Title: Coq6 – Ubiquinone biosynthesis monooxygenase COQ6, mitochondrial, Mus musculus

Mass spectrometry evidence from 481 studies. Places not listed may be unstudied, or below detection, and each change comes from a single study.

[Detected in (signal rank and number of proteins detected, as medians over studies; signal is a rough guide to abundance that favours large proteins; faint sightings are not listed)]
- cortical cultures	no. 120 of 4200 (1 study)
- spermatocytes	no. 310 of 7000 (1 study)
- spermatogonia	no. 550 of 7300 (1 study)
- adipose tissue	no. 540 of 6500 (1 study)
- right ventricle	no. 520 of 4800 (4 studies, 400 to 590)
- left ventricle	no. 530 of 4700 (6 studies, 400 to 630)
- heart infarct border zone	no. 420 of 2900 (1 study)
- soleus muscle	no. 530 of 4500 (6 studies, 400 to 860)
- brown adipose tissue	no. 510 of 3800 (12 studies, middle half 470 to 590)
- extensor digitorum longus muscle	no. 500 of 3400 (2 studies, 470 to 520)
- cardiomyocytes	no. 380 of 1800 (3 studies, 270 to 570)
- heart	no. 530 of 3400 (37 studies, middle half 410 to 650)
- heart left ventricle	no. 470 of 2500 (8 studies, middle half 400 to 570)
- gastruloids	no. 680 of 5000 (1 study)
- gastrocnemius muscle	no. 590 of 3100 (6 studies, 420 to 1100)
- left atrium	no. 780 of 5300 (2 studies, 620 to 950)
- primary myoblasts	no. 700 of 4100 (1 study)
- right atrium	no. 840 of 5500 (2 studies, 700 to 980)
- marginal zone B cells	no. 800 of 4900 (1 study)
- splenic marginal zone B cells	no. 810 of 4900 (1 study)
- rectus femoris muscle	no. 610 of 2700 (1 study)
- quadriceps muscle	no. 690 of 3100 (3 studies, 620 to 950)
- muscle-tendon junction	no. 730 of 3400 (1 study)
- CGR8 cells	no. 970 of 6000 (1 study)
- oocytes	no. 820 of 3700 (3 studies, 140 to 2400)
- triceps brachii muscle	no. 610 of 2000 (1 study)
- diaphragm	no. 1100 of 6100 (1 study)
- skeletal muscle fibers	no. 620 of 1700 (2 studies, 310 to 930)
- skeletal muscle	no. 950 of 3300 (15 studies, middle half 770 to 1100)
- intestinal organoids	no. 1300 of 5300 (2 studies, 190 to 2400)
- hepatocytes	no. 1300 of 4900 (4 studies, 860 to 2200)
- intestinal crypts	no. 1200 of 4100 (1 study)
- round spermatids	no. 1500 of 6100 (2 studies, 300 to 2700)
- cancer-associated fibroblasts	no. 1400 of 5500 (1 study)
- Y1 cells	no. 1100 of 3400 (1 study)
- gastric epithelial cells	no. 1300 of 4400 (1 study)
- Neuro-2a cells	no. 1700 of 6900 (3 studies, 1100 to 2200)
- flexor digitorum brevis muscle	no. 820 of 1700 (1 study)
- peritoneal exudate cells	no. 1400 of 4700 (1 study)
- muscle	no. 1200 of 3500 (2 studies)
- tibialis anterior muscle	no. 930 of 2000 (3 studies, 360 to 1100)
- tendon	no. 1300 of 3600 (1 study)
- liver	no. 1500 of 4900 (84 studies, middle half 1200 to 1800)
- IMG microglial cells	no. 1900 of 7700 (2 studies, 650 to 3200)
- colon epithelial cells	no. 1700 of 5800 (4 studies, 1400 to 2600)
- embryonic stem cells	no. 1700 of 5900 (10 studies, middle half 920 to 3200)
- kidney tubules	no. 1800 of 6100 (2 studies, 1500 to 2100)
- jejunum	no. 2000 of 7600 (2 studies, 1300 to 2700)
- thoracic aorta	no. 2100 of 7900 (1 study)
- spinal cord	no. 1600 of 4600 (2 studies, 970 to 2300)
- intestinal epithelial cells	no. 2100 of 7300 (1 study)
- kidney	no. 1700 of 5100 (27 studies, middle half 1600 to 2100)
- primary hepatocytes	no. 1800 of 4900 (2 studies, 1200 to 2400)
- cultured hippocampal neurons	no. 1800 of 4400 (1 study)
- proximal colon	no. 2100 of 5900 (1 study)
- subcutaneous adipose tissue	no. 2200 of 6200 (2 studies, 1800 to 2600)
- NSC-34 cells	no. 2200 of 6300 (1 study)
- colon epithelium (Mus musculus with Citrobacter rodentium)	no. 2200 of 6300 (1 study)
- cortex	no. 2100 of 5400 (2 studies, 2000 to 2100)
- aorta	no. 1800 of 4200 (2 studies, 1100 to 2500)
- gonadal adipose tissue	no. 2300 of 6400 (1 study)
- BV-2 cells	no. 2400 of 7100 (2 studies, 1500 to 3400)
- Purkinje cells	no. 1500 of 2600 (1 study)
- pancreas	no. 2500 of 7400 (2 studies, 2400 to 2500)
- fibroblasts	no. 2600 of 7900 (1 study)
- activated B cells	no. 2600 of 7800 (2 studies, 1500 to 3600)
- small intestine epithelium	no. 1900 of 4200 (2 studies, 1400 to 2400)
- bone marrow inflammatory monocytes	no. 2400 of 6700 (1 study)
- hippocampus	no. 2100 of 4900 (28 studies, middle half 1700 to 2500)
- back skin	no. 1800 of 3600 (1 study)
- striatum	no. 2500 of 6500 (5 studies, 2200 to 3300)
- B cells	no. 2400 of 6000 (3 studies, 2000 to 3700)
- hippocampal CA pyramidal cell layer	no. 1900 of 3800 (1 study)
- reprogrammed hepatocytes	no. 1900 of 3800 (1 study)
- distal colon	no. 2400 of 6000 (1 study)
- testis	no. 2700 of 7800 (4 studies, 1500 to 3500)
- thymus	no. 2800 of 7900 (2 studies, 1900 to 3600)
- blood progenitor cells	no. 2800 of 8300 (1 study)
- hippocampal neurons	no. 2700 of 7300 (2 studies, 2400 to 3000)
- forepaw	no. 1900 of 3500 (1 study)
- mIMCD3 cells	no. 2400 of 5400 (1 study)
- peritoneal mast cells	no. 2200 of 4700 (1 study)
- MII oocytes	no. 2300 of 5200 (2 studies, 2100 to 2600)
- MEF cells	no. 2300 of 5100 (1 study)
- late 1-cell embryo	no. 2400 of 5200 (2 studies, 2100 to 2700)
- ileum	no. 2500 of 6100 (1 study)
- submandibular gland	no. 2000 of 3900 (1 study)
- intestine	no. 2900 of 7600 (3 studies, 2200 to 3600)
- bone marrow pro/pre-B cells	no. 2100 of 4200 (1 study)
- subcutaneous white adipose tissue	no. 2600 of 6100 (3 studies, 2000 to 2600)
- retina	no. 2400 of 5300 (2 studies, 1700 to 3100)
- large intestine	no. 2900 of 7300 (1 study)
- prefrontal cortex	no. 2800 of 6400 (1 study)
- glomerulus	no. 2700 of 6200 (4 studies, 1300 to 3800)
- brain	no. 2700 of 6000 (23 studies, middle half 2400 to 3100)
- visceral adipose tissue	no. 2800 of 6300 (2 studies, 2300 to 3200)
- spleen B cells	no. 2700 of 5900 (2 studies, 1500 to 3900)
- late 2-cell embryo	no. 2500 of 5200 (2 studies, 2300 to 2800)
- stomach	no. 3100 of 7700 (3 studies, 2500 to 3100)
- neural retina	no. 2800 of 6200 (2 studies, 2000 to 3600)
- hypothalamus	no. 2800 of 6300 (5 studies, 2200 to 3200)
- cortical astrocytes	no. 2900 of 6500 (1 study)
- LM3 cells	no. 2700 of 5800 (1 study)
- splenic red pulp macrophages	no. 2900 of 6400 (1 study)
- epididymal white adipose tissue	no. 2700 of 5500 (4 studies, 2200 to 3100)
- pancreatic islets	no. 3400 of 8400 (3 studies, 2600 to 4100)
- cytotoxic T cells	no. 3000 of 6400 (4 studies, 470 to 3400)
- fetal liver HSPCs	no. 2300 of 3800 (1 study)
- embryonic fibroblasts	no. 3000 of 6600 (10 studies, middle half 2100 to 3900)
- nucleus accumbens	no. 2800 of 5400 (1 study)
- kidney glomerulus	no. 3600 of 8800 (1 study)
- astrocytes	no. 3200 of 6800 (2 studies, 3100 to 3200)
- naive CD4+ T cells	no. 2400 of 3800 (1 study)
- dentate gyrus	no. 2400 of 3800 (2 studies, 2000 to 2800)
- activated CD4+ T cells	no. 2600 of 4400 (1 study)
- C2C12 cells	no. 3300 of 7200 (1 study)
- CD8+ T cells	no. 3200 of 6800 (12 studies, middle half 1900 to 3700)
- thalamus	no. 3700 of 8800 (1 study)
- N9 microglia	no. 3200 of 6300 (1 study)
- gonadal white adipocytes	no. 3500 of 7600 (1 study)
- blastocyst	no. 2700 of 4400 (3 studies, 2000 to 3100)
- mammary xenograft tumor (Homo sapiens with Mus musculus)	no. 3600 of 8100 (1 study)
- CD4+ T cells	no. 3400 of 7100 (7 studies, 2700 to 4600)
- mini-oocytes	no. 3100 of 6000 (1 study)
- cerebellum	no. 3200 of 6300 (6 studies, 1600 to 3400)
- sublingual gland	no. 2500 of 3900 (1 study)
- T-cell blasts	no. 2600 of 4100 (1 study)
- J774A.1 cells	no. 3200 of 5900 (1 study)
- spleen	no. 3700 of 8200 (6 studies, 2100 to 5600)
- paw skin	no. 3400 of 6900 (2 studies, 3100 to 3800)
- dentate gyrus granule cell layer	no. 2500 of 3700 (1 study)
- AML12 cells	no. 3100 of 5600 (2 studies, 1300 to 4800)
- immortalized bone marrow-derived macrophages	no. 3100 of 5600 (2 studies, 2600 to 3700)
- small intestine	no. 3200 of 6000 (2 studies, 2500 to 4000)
- T cells	no. 3600 of 7400 (1 study)
- Th17 cells	no. 3300 of 6000 (1 study)
- NIH-3T3 cells	no. 3200 of 5500 (2 studies, 2700 to 3600)
- cerebral cortex	no. 3600 of 6900 (6 studies, 2900 to 4300)
- olfactory bulb	no. 3000 of 4800 (2 studies, 1900 to 4000)
- colon	no. 2700 of 3900 (9 studies, middle half 2000 to 4100)
- pelvis	no. 3400 of 6100 (1 study)
- cecum	no. 2800 of 4200 (1 study)
- peritoneal macrophages	no. 3600 of 6800 (1 study)
- hematopoietic progenitor cells	no. 3500 of 6600 (1 study)
- RAW264.7 cells	no. 3300 of 5500 (2 studies, 2900 to 3700)
- neuroblastoma tumor	no. 4100 of 8200 (2 studies, 3900 to 4300)
- forearm bone	no. 3600 of 6400 (1 study)
- microglia	no. 3600 of 6300 (7 studies, 1300 to 5800)
- ovary	no. 3800 of 6900 (2 studies, 3500 to 4100)
- BMA3.1A7 cells	no. 3400 of 5500 (1 study)
- cortical neurons	no. 3800 of 6900 (3 studies, 3300 to 4400)
- dorsal root ganglion	no. 4100 of 7900 (3 studies, 1700 to 4900)
- head	no. 3500 of 5800 (1 study)
- brain endothelial cells	no. 3900 of 7200 (1 study)
- liver-recruited macrophages	no. 3100 of 4600 (1 study)
- Ba/F3 cells	no. 3200 of 4900 (1 study)
- preosteoclasts	no. 3400 of 5600 (1 study)
- bone marrow-derived macrophages	no. 3900 of 7000 (4 studies, 1700 to 5200)
- lung	no. 3900 of 7100 (6 studies, 1400 to 6400)
- ML-1 cells	no. 4000 of 7000 (1 study)
- pancreatic epithelial cells	no. 3500 of 5400 (1 study)
- Th2 cells	no. 4000 of 7200 (2 studies, 3500 to 4500)
- cultured microglia	no. 4000 of 7000 (1 study)
- somites	no. 4100 of 7500 (1 study)
- femur	no. 3800 of 6200 (1 study)
- small cell lung cancer cells	no. 3700 of 5700 (1 study)
- Hepa 1-6 cells	no. 3800 of 6100 (2 studies, 2800 to 4800)
- anterior presomitic mesoderm	no. 4300 of 7500 (1 study)
- tenocytes	no. 3900 of 6200 (1 study)
- lung tumor	no. 3700 of 5500 (1 study)
- spinal cord stem cell cultures	no. 4400 of 7700 (1 study)
- cardiac outflow tract	no. 4000 of 6200 (1 study)
- B16-F10 cells	no. 4400 of 7400 (1 study)
- posterior presomitic mesoderm	no. 4500 of 7400 (1 study)
- spinal cord macrophages	no. 4800 of 8400 (1 study)
- hepatoma cells	no. 4900 of 8600 (1 study)
- glomeruli	no. 5500 of 9700 (1 study)
- lung fibroblasts	no. 4800 of 7100 (1 study)
- primary neurons	no. 6000 of 9200 (1 study)

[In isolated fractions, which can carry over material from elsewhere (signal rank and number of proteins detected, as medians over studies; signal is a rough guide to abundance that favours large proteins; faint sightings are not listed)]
- cortical cultures, culture medium (Mus musculus with Human alphaherpesvirus 1)	no. 130 of 2600 (1 study)
- heart left ventricle, soluble fraction	no. 300 of 3800 (1 study)
- heart, mitochondria	no. 170 of 890 (9 studies, middle half 160 to 190)
- skeletal muscle, mitochondria	no. 170 of 800 (2 studies, 150 to 180)
- heart, membranes	no. 390 of 3800 (2 studies, 370 to 410)
- brown adipose tissue, mitochondria	no. 240 of 1100 (6 studies, 110 to 300)
- heart, decellularized extracellular matrix	no. 370 of 2600 (1 study)
- brown adipocytes, mitochondria	no. 490 of 3200 (1 study)
- pluripotent stem cells, chromatin	no. 750 of 5600 (1 study)
- gastrocnemius muscle, soluble fraction	no. 710 of 4300 (1 study)
- kidney, mitochondria	no. 440 of 1600 (1 study)
- liver, mitochondria	no. 520 of 2200 (3 studies, 450 to 670)
- brain, mitochondria	no. 880 of 3100 (1 study)
- liver, cytoplasm	no. 1500 of 6600 (1 study)
- bone marrow, membranes	no. 2400 of 8500 (1 study)
- hippocampus, synaptosomes	no. 2400 of 8100 (1 study)

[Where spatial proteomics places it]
- mitochondrion	cortical neurons, liver

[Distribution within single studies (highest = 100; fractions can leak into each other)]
- brown adipose tissue mitochondria 100, heart mitochondria 66, kidney mitochondria 26, liver mitochondria 23
- left ventricle 100, right ventricle 100, left atrium 26, right atrium 26
- kidney 100, lung 38, spleen 4, thymus 2
- skeletal muscle 100, muscle-tendon junction 81, tendon 40
- microglia 100, BV-2 cells 68, cultured microglia 37
- liver 100, kidney 83, brain 50
- heart 100, skeletal muscle 37, kidney 16, liver 15, down to lung 3
- dorsal spinal cord 100, paw skin 81, dorsal root ganglion 59, sciatic nerve 34

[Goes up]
- LPS and IL-4 (24 h) vs naive [CD19+ B cells sorted from lymph nodes of adult C57BL/6 mice]: 1.6× (n=3)
- blastocyst vs full-grown oocyte [blastocysts from C57BL/6J female x PWK/PhJ male mice, cultured in vitro from 8-cell embryos vs full-grown oocytes of C57BL/6J female mice]: 1.7× (n=2)
- 4 weeks vs 1 week of age [brain of C57BL/6J mice]: 3.4× (n=9)
- 10 months vs 1 month old, wild type [crude synaptic vesicle fraction from brains of mice]: 2.1× (n=3)
- 12 weeks high-fat diet vs chow diet, in wild type [brown adipose tissue of mice]: 1.3× (n=4)
- Cstb knockout vs wild type [cerebellar synaptosomes of postnatal day 14 mice]: 2× (n=5)
- 4 weeks high-fat diet then 4 weeks chow vs 8 weeks regular chow [epididymal visceral white adipose tissue of mice]: 6.9× (n=5)
- 120 h vs 0 h [mouse embryonic stem cell-derived gastruloids]: 1.7× (n=3)
- LPS (6 h) vs untreated, in MARCKS knockout cells [immortalized mouse macrophages with CRISPR MARCKS knockout]: 1.7× (n=3)
- differentiated enterocyte-like state (Wnt inhibition with IWP-2) vs crypt-like state (Wnt stimulation with CHIR99021) [mini-gut organoids grown from mouse Lgr5+ intestinal stem cells in Matrigel]: 1.6× (n=3)
- differentiated (Wnt inhibition, IWP-2) vs crypt-like (Wnt stimulation, CHIR99021) [mini-gut organoids grown in Matrigel from mouse Lgr5+ intestinal stem cells]: 1.6× (n=3)
- 4 weeks vs 1 week of age [kidney of C57BL/6J mice]: 2.1× (n=10)
- NPLC0393 vs no NPLC0393, both with CCl4 [liver of male C57BL/6 mice]: 1.4× (n=3)
- 24 h 2D culture of primary hepatocytes vs whole liver [primary hepatocytes isolated from liver of adult male C57BL/6NTac mice and 2D-cultured vs liver of adult male C57BL/6NTac mice]: 2.5× (n=8)
- zygotene vs leptotene spermatocytes [sorted male germ cells from mouse testis]: 2.1× (n=3)
- retinoic acid (36 h) vs untreated [in vitro cultured undifferentiated spermatogonia from mouse testis]: 1.3× (n=3)
- cold (5 °C) vs thermoneutral (30 °C), 3 weeks [subcutaneous white adipose tissue of male C57BL/6J mice]: 2.4× (n=5)
- Mov10l1 conditional knockout vs littermate control [testes of adult mice]: 2.5× (n=5)

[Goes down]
- anti-CD40 + IL-4 (40 h) vs naive [B cells purified from lymph nodes of adult C57BL/6 mice]: 1.5× (n=3)
- cold (6 °C) for 24 h vs thermoneutrality (30 °C) [crude mitochondrial fraction from brown adipose tissue of adult mice]: 1.8× (n=3)
- cold (6 °C) for 3 days vs thermoneutrality (30 °C) [crude mitochondrial fraction from brown adipose tissue of adult mice]: 1.9× (n=3)
- cold (6 °C) for 7 days vs thermoneutrality (30 °C) [crude mitochondrial fraction from brown adipose tissue of adult mice]: 2.1× (n=3)
- high-fat diet vs normal chow diet [interscapular brown adipose tissue of mice]: 1.5× (n=4)
- T-cadherin siRNA vs control siRNA [C2C12 mouse myotubes]: 1.5× (n=4)
- sorafenib vs DMSO [C2C12 mouse myotubes]: 2.3× (n=3)
- wild-type C. rodentium-attached cells (6 dpi) vs uninfected [EpCAM+ colonic epithelial cells sorted from distal colon of C57BL/6 mice]: 1.3× (n=3)
- serum/LIF steady state vs 2iL ground state [mouse E14Tg2a embryonic stem cells]: 1.6× (n=3)
- epiblast-like stem cells (72 h) vs 2iL ground state [mouse E14Tg2a embryonic stem cells]: 1.6× (n=3)
- 2iL to serum/LIF for 1 day vs 2iL [mouse E14Tg2a embryonic stem cells]: 1.9× (n=3)
- 2iL to serum/LIF for 3 days vs 2iL [mouse E14Tg2a embryonic stem cells]: 2.9× (n=3)
- 48 h vs 0 h [mouse embryonic stem cell-derived gastruloids]: 1.9× (n=3)
- 72 h vs 0 h [mouse embryonic stem cell-derived gastruloids]: 1.6× (n=3)
- 96 h vs 0 h [mouse embryonic stem cell-derived gastruloids]: 2.4× (n=3)
- Bud23 knockout (Mck-Cre) vs Cre-negative littermate control [hearts of 26-day-old Bud23 fl/fl mice]: 1.5× (n=3)
- Ssbp1 knockout vs control [ultrapure mitochondria isolated from hearts of 11-week-old mice]: 1.6× (n=5)
- Ssbp1 knockout vs control [ultrapure mitochondria isolated from hearts of 17-week-old mice]: 1.6× (n=5)
- heterozygous Chchd10 mutant knock-in vs wild type [heart tissue of mice]: 3.1× (n=4)
- cardiac-specific Cox10 knockout vs wild type [heart of young mice]: 1.4× (n=5)
- Polrmt knockout vs control [Percoll-purified mitochondria from hearts of mice]: 2× (n=9)
- Tfam knockout vs control [Percoll-purified mitochondria from hearts of mice]: 2.8× (n=2)
- Mterf4 knockout vs control [Percoll-purified mitochondria from hearts of mice]: 3.2× (n=4)
- Lrpprc knockout vs control [Percoll-purified mitochondria from hearts of mice]: 4.2× (n=3)
- Lrpprc knockout vs control at 7 weeks of age [Percoll-purified mitochondria from hearts of mice]: 2.5× (n=4)
- Barth syndrome model vs wild type, both given solvent [heart tissue of mice]: 7.6× (n=3)
- AAV wild-type Rbm20 vs PBS, in wild-type mice [hearts of mice]: 1.3× (n=4)
- Rbm20-R636Q homozygous (DCM) vs wild type, both given PBS [hearts of mice]: 1.4× (n=4)
- Rbm20 P635L knock-in vs wild type [NP-40 soluble fraction of left ventricles of 14-17 week old mice]: 1.4× (n=6)
- Rbm20 R636Q knock-in vs wild type [NP-40 soluble fraction of left ventricles of 14-17 week old mice]: 1.6× (n=6)
- high-fat diet-induced obesity vs chow-fed control [inguinal white adipose tissue of adult male C57BL/6J mice]: 1.8× (n=5)
- Stard7 intestinal epithelial knockout vs Stard7 floxed control, in Apc+/Min mice [intestinal crypts from 100-day-old Apc+/Min mice]: 1.9× (n=5)
- unilateral ureteral obstruction vs sham operation [kidney of adult mice]: 2× (n=5)
- ethanol vs untreated, in wild-type cells [mouse kidney medullary (KM) cells]: quantified only in WT untreated (n=3)
- CCl4 vs olive oil control [liver of male C57BL/6 mice]: 1.3× (n=3)
- IMT vs vehicle, both on a chow diet [ultrapure mitochondria isolated from liver of adult male C57BL/6N mice on a chow diet]: 1.5× (n=3)
- IMT vs vehicle, both on a high-fat diet [ultrapure mitochondria isolated from liver of adult male C57BL/6N mice on a high-fat diet]: 1.7× (n=3)
- hepatocyte Tsc1 knockout with RagA GTP vs wild type [livers of adult female mice after 24 h fasting]: 1.3× (n=4)
- advanced NASH (fibrotic) vs normal [liver of mice]: 1.5× (n=8)
- high-fat diet vs regular chow diet, 6 months [liver of Ldlr-deficient mice]: 1.6× (n=6)
- LPS (100 ng/ml, 24 h) vs untrained [macrophages differentiated in culture from mouse Hoxb8 progenitors with M-CSF]: 1.8× (n=4)
- Ndufs4 knockout vs non-targeting control [allograft tumors of mouse melanoma cells grown in C57BL/6 mice]: 1.4× (n=4)
- Tmed6 knockdown vs control [mouse MIN6 pancreatic beta-cells]: 1.6× (n=4)
- postnatal day 5 vs day 2 [oocytes isolated from mouse ovaries]: 2.8× (n=6)
- postnatal day 10 vs day 5 [oocytes isolated from mouse ovaries]: 1.5× (n=6)
- beta-cell Vps41 knockout vs floxed control [pancreatic islets of female mice]: 1.7× (n=3)
- Pkp2 conditional knockout vs control [right ventricle of mice]: 1.8× (n=5)
- smooth muscle-specific LRP1 knockout vs wild type [superior mesenteric artery of 14-week-old mice]: quantified only in wild type (n=4)

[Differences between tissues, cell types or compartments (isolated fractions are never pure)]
- MoVes vs large EVs [extracellular vesicles from mouse 4T1 breast cancer cells]: 2.4× higher (n=3)
- dorsal spinal cord vs dorsal root ganglia [Mus musculus]: 1.7× higher (n=6)
- kidney vs brain [Mus musculus]: 1.6× higher (n=2)
- left atrium vs left ventricle [heart tissue of mice]: 3.8× lower (n=3)
- liver vs heart [Mus musculus mitochondria]: 2.6× lower (n=5)
- liver vs brain [Mus musculus]: 1.6× higher (n=2)
- liver vs brain [Mus musculus]: 2× higher (n=2)
- lung vs kidney [Mus musculus]: 3× lower (n=3)
- lung vs liver, ZT7 [Mus musculus nuclear extract]: 3× lower (n=3)
- lung vs liver, ZT10 [Mus musculus nuclear extract]: 7.2× lower (n=3)
- sorted mast cells vs total peritoneal exudate cells [Mus musculus]: 1.7× lower (n=6)
- right atrium vs right ventricle [heart tissue of mice]: 3.9× lower (n=3)
- type IIb vs type I fibers [myosin-heavy-chain-immunolabeled, laser-microdissected skeletal muscle fibers from soleus and tibialis anterior of wild-type mice]: 2.2× lower (n=15)
- type IIx vs type I fibers [myosin-heavy-chain-immunolabeled, laser-microdissected skeletal muscle fibers from soleus and tibialis anterior of wild-type mice]: 1.9× lower (n=13)
- tendon vs central muscle [soleus muscle of mice, dissected into parts]: 2.7× lower (n=4)
- tendon vs muscle-tendon junction [soleus muscle of mice, dissected into parts]: 2× lower (n=4)